**PLIN2 Perilipin-2 in Bos taurus**

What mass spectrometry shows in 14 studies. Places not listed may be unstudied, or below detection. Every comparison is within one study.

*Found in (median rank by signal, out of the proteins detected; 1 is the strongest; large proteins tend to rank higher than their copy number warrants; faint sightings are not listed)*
• milk somatic cells; no. 4 of 1500 (1 study)
• sour cream (microbial community with Bos taurus); no. 14 of 400 (1 study)
• milk (Bos mutus with Bos taurus); no. 15 of 410 (1 study)
• cottage cheese (microbial community with Bos taurus); no. 22 of 700 (1 study)
• milk; no. 18 of 400 (3 studies, 16 to 91)
• yogurt (microbial community with Bos taurus); no. 45 of 580 (1 study)
• 8-12 cell embryo; no. 83 of 1600 (1 study)
• 4-6 cell embryo; no. 100 of 1600 (1 study)
• embryo; no. 120 of 1700 (1 study)
• Brie cheese (microbial community with Bos taurus); no. 210 of 1400 (1 study)
• kefir (microbial community with Bos taurus); no. 130 of 390 (1 study)
• blastocyst; no. 380 of 2200 (2 studies, 93 to 670)
• oocytes; no. 470 of 840 (1 study)
• myoblasts; no. 1500 of 4800 (1 study)
• corpus luteum; no. 1100 of 1700 (1 study)
• cumulus cells; no. 1200 of 2100 (1 study)
• peripheral blood lymphocytes; no. 1300 of 1900 (1 study)

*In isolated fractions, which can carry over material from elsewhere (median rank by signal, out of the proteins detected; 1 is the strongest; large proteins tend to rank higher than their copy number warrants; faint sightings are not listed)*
• milk, extracellular vesicles; no. 38 of 500 (2 studies, 23 to 52)
• infant formula, extracellular vesicles; no. 40 of 480 (1 study)

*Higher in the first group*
• estrous cycle day >18 vs day 13-17 (regression) [corpus luteum of German Fleckvieh dairy cows]: 3.5x (n=8)

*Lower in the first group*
• conventional differentiation medium vs undifferentiated myoblasts in myoblast medium [primary bovine myoblast lines derived from skeletal muscle and expanded in culture]: 2.9x (n=2)
• pokeweed mitogen (48 h) vs unstimulated, in BNP immune deviant cows [peripheral blood lymphocytes of cows whose calves had bovine neonatal pancytopenia (immune deviant phenotype)]: 5.1x (n=2)